== Rattus norvegicus Cdkl5 – Cyclin-dependent kinase-like 5 ==

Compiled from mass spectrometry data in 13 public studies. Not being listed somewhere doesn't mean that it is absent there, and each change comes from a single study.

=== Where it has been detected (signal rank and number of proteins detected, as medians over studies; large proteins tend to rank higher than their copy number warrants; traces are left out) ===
- medial prefrontal cortex: rank 1900 of 4500 (1 study)
- spinal cord: rank 2400 of 6700 (2 studies, 600 to 4200)
- hippocampus: rank 2400 of 5200 (6 studies, 2000 to 2900)
- frontal cortex: rank 2600 of 5800 (2 studies, 1900 to 3200)
- medial amygdala: rank 3000 of 4500 (1 study)
- INS-1E cells: rank 5300 of 10000 (1 study)

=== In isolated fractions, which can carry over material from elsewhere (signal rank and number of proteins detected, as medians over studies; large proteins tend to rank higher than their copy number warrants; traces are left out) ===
- frontal cortex, synaptosomes: rank 1900 of 6700 (1 study)

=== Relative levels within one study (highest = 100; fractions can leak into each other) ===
- fractions of INS-1E cells: cytoplasm 100, nucleus 62, whole 48, membranes 27

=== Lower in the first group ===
- MCAO with 1 day reperfusion vs sham [right cerebral cortex of adult rats]: 1.8x (n=4)
- MCAO with 7 days reperfusion vs sham [right cerebral cortex of adult rats]: 1.7x (n=4)

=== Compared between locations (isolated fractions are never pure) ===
- membrane fraction vs total lysate [Rattus norvegicus INS-1E cells]: 2.1x lower (n=3)